**Saccharomyces cerevisiae TRM12 tRNA wybutosine-synthesizing protein 2**

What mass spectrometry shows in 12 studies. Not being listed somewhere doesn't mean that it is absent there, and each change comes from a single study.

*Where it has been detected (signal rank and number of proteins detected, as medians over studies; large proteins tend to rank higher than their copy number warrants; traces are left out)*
* cultured cells: #2300 of 3700 (8 studies, middle half 2300 to 2500)

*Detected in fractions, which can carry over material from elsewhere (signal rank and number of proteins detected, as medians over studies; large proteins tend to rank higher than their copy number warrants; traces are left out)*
* cultured cells, chromatin: #1100 of 4600 (1 study)

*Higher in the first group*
* 37 °C for 60 min vs 25 °C, Hsf1-depleted Msn2/4-deleted cells [Saccharomyces cerevisiae cells]: quantified only in Mutant pellet 37C (n=3)
* 42 °C for 30 min vs 25 °C, control strain [Saccharomyces cerevisiae anchor-away strain cells]: 2.3x (n=3)
* 42 °C for 30 min vs 25 °C, Hsf1-depleted Msn2/4-deleted cells [Saccharomyces cerevisiae anchor-away strain cells]: 3.4x (n=3)
* Hsf1 depletion with Msn2/Msn4 deletion vs control strain, at 37 °C for 30 min [Saccharomyces cerevisiae anchor-away strain cells]: 3x (n=3)
* oleate vs glucose as carbon source [whole cells of Saccharomyces cerevisiae strain BY4741]: 1.7x (n=4)

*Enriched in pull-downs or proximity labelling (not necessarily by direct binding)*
* UV-crosslinked photoreactive cholesterol pull-down vs non-crosslinked control [cytosol fraction of Saccharomyces cerevisiae enriched for sterol-binding proteins, captured with photoreactive clickable cholesterol]: 2.1x (n=4)